Mus musculus Spcs2 (Signal peptidase complex subunit 2) (entries 1 to 200 of 401)

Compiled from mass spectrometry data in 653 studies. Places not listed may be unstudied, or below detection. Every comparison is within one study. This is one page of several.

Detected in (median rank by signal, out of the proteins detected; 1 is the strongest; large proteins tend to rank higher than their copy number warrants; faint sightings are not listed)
bone marrow inflammatory monocytes: #72 of 6700 (1 study)
Paneth cells: #150 of 4600 (1 study)
Paneth cells (Mus musculus with Salmonella enterica): #150 of 4600 (1 study)
N9 microglia: #300 of 6300 (1 study)
J774A.1 cells: #260 of 3200 (2 studies, 180 to 340)
submandibular gland: #290 of 3900 (1 study)
E0771 cells: #370 of 6000 (1 study)
mast cells: #390 of 6600 (1 study)
NSC-34 cells: #390 of 6300 (1 study)
pancreatic islets: #370 of 5500 (7 studies, 170 to 570)
cortical astrocytes: #410 of 6500 (1 study)
pancreas: #370 of 4800 (4 studies, 180 to 540)
pancreatic cancer organoids: #420 of 5100 (1 study)
gastric epithelial cells: #390 of 4400 (1 study)
lacrimal gland: #230 of 1500 (1 study)
primary neurons: #580 of 9200 (1 study)
BMA3.1A7 cells: #460 of 5500 (1 study)
hematopoietic progenitor cells: #510 of 6600 (1 study)
γδT17 cells: #500 of 6100 (1 study)
liver-recruited macrophages: #450 of 4600 (1 study)
pancreatic epithelial cells: #540 of 5400 (1 study)
cardiac outflow tract: #590 of 6200 (1 study)
MEF cells: #530 of 5100 (1 study)
prostate: #420 of 3100 (2 studies, 320 to 520)
intestinal epithelial cells: #660 of 7300 (1 study)
leukemia stem cells: #610 of 6100 (2 studies, 480 to 740)
splenic red pulp macrophages: #660 of 6400 (1 study)
spinal cord macrophages: #750 of 8400 (1 study)
bone marrow-derived dendritic cells (Mus musculus with Murine coronavirus): #420 of 2600 (1 study)
peritoneal macrophages: #690 of 6800 (1 study)
sublingual gland: #530 of 3900 (1 study)
J774A.1 cells (Mus musculus with Mycobacterium smegmatis): #180 of 430 (1 study)
blood basophils: #550 of 3700 (1 study)
CD8+ T cells: #730 of 6500 (14 studies, middle half 540 to 900)
sperm: #590 of 4200 (3 studies, 520 to 1000)
IMG microglial cells: #800 of 7700 (2 studies, 740 to 870)
cultured microglia: #770 of 7000 (1 study)
MIN6 cells: #730 of 5600 (2 studies, 210 to 1200)
round spermatids: #770 of 6100 (2 studies, 760 to 780)
marginal zone B cells: #690 of 4900 (1 study)
thymus: #880 of 7800 (3 studies, 850 to 1000)
splenic marginal zone B cells: #700 of 4900 (1 study)
activated CD4+ T cells: #690 of 4600 (2 studies, 450 to 940)
Hepa 1-6 cells: #800 of 6100 (2 studies, 630 to 980)
microglia: #800 of 6000 (9 studies, middle half 710 to 940)
granulosa cells: #600 of 3200 (1 study)
stomach: #940 of 7700 (3 studies, 500 to 1100)
bone marrow-derived dendritic cells: #580 of 2900 (2 studies, 480 to 680)
alveolar macrophages: #690 of 4000 (1 study)
bone marrow: #860 of 6200 (3 studies, 850 to 1700)
spleen B cells: #840 of 5900 (2 studies, 730 to 960)
blood myeloid cells: #860 of 6000 (1 study)
Th2 cells: #950 of 7200 (2 studies, 510 to 1400)
spleen: #900 of 6100 (13 studies, middle half 570 to 1100)
osteoclasts: #680 of 3400 (1 study)
natural killer cells: #790 of 4600 (1 study)
immortalized bone marrow-derived macrophages: #880 of 5700 (2 studies, 440 to 1300)
hepatoma cells: #1100 of 8600 (1 study)
thoracic aorta: #1000 of 7900 (1 study)
spinal cord stem cell cultures: #820 of 4900 (1 study)
jejunum: #870 of 5400 (3 studies, 500 to 1500)
bone marrow monocytes: #770 of 4100 (1 study)
T cells: #850 of 5100 (4 studies, 700 to 1300)
superior mesenteric artery: #600 of 2400 (1 study)
tenocytes: #960 of 6200 (1 study)
cytotoxic T cells: #990 of 6600 (5 studies, 920 to 1700)
bone marrow neutrophils: #800 of 4000 (3 studies, 380 to 1200)
CD4+ T cells: #980 of 6100 (9 studies, middle half 410 to 1100)
Hoxb8-derived macrophages: #900 of 5100 (2 studies, 500 to 1300)
small intestine epithelium: #820 of 4200 (2 studies, 440 to 1200)
T-cell blasts: #810 of 4100 (1 study)
spermatocytes: #1100 of 7000 (1 study)
dentate gyrus: #910 of 4700 (1 study)
intestinal crypt (Paneth cell-enriched): #420 of 1000 (1 study)
primary myoblasts: #940 of 5000 (2 studies, 860 to 1000)
activated T cells: #640 of 2300 (1 study)
Y1 cells: #780 of 3400 (1 study)
Neuro-2a cells: #980 of 5200 (4 studies, 680 to 1300)
calvarial osteoblasts: #950 of 4800 (1 study)
bone marrow-derived macrophages (Mus musculus with Mycobacterium avium): #640 of 2100 (1 study)
RAW264.7 cells: #1000 of 5300 (3 studies, 440 to 1100)
muscle stem cells: #1100 of 5900 (2 studies, 1000 to 1200)
femur: #1100 of 6200 (1 study)
testis: #1000 of 5200 (9 studies, middle half 950 to 1400)
Hoxb8-derived neutrophils: #900 of 3900 (1 study)
embryonic cerebral cortex: #1100 of 6200 (2 studies, 790 to 1500)
fetal liver HSPCs: #890 of 3800 (1 study)
C2C12 cells: #1200 of 7200 (1 study)
colon: #850 of 3400 (11 studies, middle half 710 to 940)
back skin dermis: #630 of 1900 (1 study)
small cell lung cancer cells: #1100 of 5700 (1 study)
circle of Willis: #930 of 4000 (1 study)
intestinal organoids: #1100 of 5300 (2 studies, 1000 to 1200)
blood progenitor cells: #1400 of 8300 (1 study)
brain endothelial cells: #1000 of 4300 (5 studies, 870 to 1300)
activated B cells: #1400 of 7800 (2 studies, 1300 to 1400)
naive CD4+ T cells: #910 of 3500 (4 studies, 620 to 1300)
lung: #1200 of 5700 (19 studies, middle half 1100 to 1900)
spinal cord neural stem cells: #1100 of 5400 (1 study)
cortical neurons: #1100 of 5200 (8 studies, middle half 1000 to 2000)
aortic root: #780 of 2400 (1 study)
pericytes: #1100 of 5000 (1 study)
MII oocytes: #1200 of 5200 (2 studies, 900 to 1400)
intestinal crypts: #980 of 3800 (2 studies, 160 to 1800)
nucleus pulposus: #1000 of 4300 (1 study)
Th17 cells: #1100 of 4600 (2 studies, 800 to 1400)
ovary: #1300 of 6900 (2 studies, 1100 to 1600)
induced regulatory T cells: #1000 of 3800 (1 study)
Hoxb8-FL cells: #830 of 2600 (1 study)
late 1-cell embryo: #1200 of 5200 (2 studies, 1100 to 1300)
AML cells: #1200 of 5600 (1 study)
aorta: #1100 of 4400 (3 studies, 750 to 1300)
peritoneal exudate cells: #1100 of 4700 (1 study)
bone marrow-derived macrophages: #1100 of 4300 (12 studies, middle half 730 to 1500)
lineage-negative bone marrow cells: #1100 of 4000 (1 study)
lymph node T cells: #1400 of 7000 (1 study)
dorsal root ganglion macrophages: #720 of 1900 (1 study)
pulmonary artery smooth muscle cells: #800 of 2200 (1 study)
C2C12 myotubes: #1000 of 3700 (4 studies, 600 to 2200)
intestine: #1300 of 6000 (4 studies, 760 to 2300)
preosteoclasts: #1300 of 5600 (1 study)
primary hepatocytes: #1200 of 4900 (2 studies)
forebrain excitatory neurons: #1200 of 4700 (1 study)
ileum: #1100 of 3800 (2 studies)
cardiac endothelial cells: #820 of 2100 (1 study)
alveolar type 2 cells: #1100 of 3700 (1 study)
BV-2 cells: #1400 of 6100 (4 studies, 1000 to 1800)
colon epithelium (Mus musculus with Citrobacter rodentium): #1400 of 6300 (1 study)
liver: #1200 of 4800 (88 studies, middle half 980 to 1500)
gonadal white adipocytes: #1600 of 7600 (1 study)
monocytic MDSCs: #780 of 1900 (1 study)
posterior presomitic mesoderm: #1600 of 7400 (1 study)
adipose tissue: #1500 of 6500 (1 study)
synovial fluid cells: #1000 of 3100 (1 study)
lung fibroblasts: #1600 of 7100 (1 study)
spermatogonia: #1400 of 5900 (2 studies, 1400 to 1500)
anterior presomitic mesoderm: #1600 of 7500 (1 study)
visceral adipose tissue: #1500 of 6300 (2 studies, 1400 to 1500)
peritoneal mast cells: #1300 of 4700 (1 study)
pluripotent stem cells: #1600 of 7000 (1 study)
B cells: #1500 of 6000 (3 studies, 720 to 4200)
MutuDC cells: #1500 of 6400 (1 study)
LM3 cells: #1400 of 5800 (1 study)
small intestine: #1500 of 6000 (2 studies, 960 to 2000)
somites: #1700 of 7500 (1 study)
splenic CD4+ T cells: #790 of 1700 (1 study)
GT1-7 cells: #1200 of 3700 (1 study)
lymph node fibroblastic reticular cells: #1000 of 2800 (1 study)
forearm bone: #1500 of 6400 (1 study)
immortalized macrophages: #1400 of 4900 (1 study)
macrophages: #1400 of 5500 (2 studies, 1100 to 1800)
late 2-cell embryo: #1400 of 5200 (2 studies, 1200 to 1600)
cultured hippocampal neurons: #1300 of 4400 (1 study)
hepatocytes: #1200 of 3900 (5 studies, 500 to 1500)
RAW264.7 cells (Mus musculus with Streptococcus suis): #1000 of 2800 (1 study)
calvaria: #1400 of 4600 (1 study)
neural stem cells: #1300 of 4000 (3 studies, 1100 to 1400)
KP-1 cells: #1200 of 3600 (1 study)
glomerulus: #1500 of 5100 (4 studies, 1300 to 2400)
lung neutrophils: #1300 of 4000 (2 studies, 1200 to 1400)
cortical GFP-negative cells: #1300 of 3900 (2 studies, 1200 to 1300)
EpH4 cells: #870 of 1800 (1 study)
proximal colon: #1600 of 5900 (1 study)
oocytes: #1200 of 3600 (4 studies, 730 to 1900)
astrocytes: #1700 of 6800 (2 studies, 1600 to 1800)
gonadal white adipose tissue: #670 of 1000 (1 study)
pelvis: #1600 of 6100 (1 study)
LSK hematopoietic stem and progenitor cells: #810 of 1500 (1 study)
epididymal white adipose tissue: #1500 of 5500 (4 studies, 900 to 2000)
reprogrammed hepatocytes: #1300 of 3800 (1 study)
dorsal root ganglion: #1900 of 7900 (3 studies, 1100 to 2400)
KPK cells: #1300 of 3700 (1 study)
MH22a cells: #1700 of 6300 (1 study)
cortical cultures: #1400 of 4200 (1 study)
distal colon: #1600 of 6000 (1 study)
cortical cultures (Mus musculus with Human alphaherpesvirus 1): #1400 of 4100 (1 study)
Hoxb8 progenitor cells: #1500 of 4800 (1 study)
retina: #1400 of 4500 (9 studies, middle half 1300 to 1600)
embryonic fibroblasts: #1500 of 5000 (25 studies, middle half 1100 to 1700)
cerebellum: #1700 of 6300 (6 studies, 790 to 3500)
naive CD8+ T cells: #1500 of 4700 (2 studies, 780 to 2200)
cortico-hippocampal neurons: #1400 of 3800 (1 study)
pre-B cells: #1200 of 3000 (2 studies, 1100 to 1300)
bone marrow pro/pre-B cells: #1400 of 4200 (1 study)
Pfa1 cells: #1400 of 4100 (1 study)
embryo head: #1900 of 7400 (1 study)
cecal submucosal edema: #1000 of 2100 (1 study)
hippocampal neurons: #1900 of 7300 (2 studies, 1400 to 2400)
lens: #1200 of 3100 (2 studies)
ear dermis: #1000 of 2000 (1 study)
NIH-3T3 cells: #1600 of 4900 (7 studies, 1000 to 3100)
colon (Mus musculus with Citrobacter rodentium): #1600 of 4700 (1 study)
mixed forebrain culture: #1300 of 3300 (1 study)
preMegE bone marrow progenitors: #1500 of 4200 (1 study)
colon secretory progenitor cells: #780 of 1100 (1 study)
bEnd.3 cells: #1700 of 5300 (2 studies, 1300 to 2100)
podocytes: #2000 of 7400 (1 study)
muscle satellite cells: #1200 of 2700 (1 study)
blastocyst: #1700 of 5200 (2 studies, 1400 to 2000)
skin: #1200 of 2600 (4 studies, 850 to 1600)